Cation-independent mannose 6-phosphate receptor (igf2r), Danio rerio

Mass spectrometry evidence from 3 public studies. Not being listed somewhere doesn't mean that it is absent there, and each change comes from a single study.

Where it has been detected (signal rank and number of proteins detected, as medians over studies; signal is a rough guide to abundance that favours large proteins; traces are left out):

  embryo — no. 300 of 3800 (1 study)
  larval trunk — no. 2600 of 5700 (1 study)
  PAC2 cells — no. 3000 of 6400 (1 study)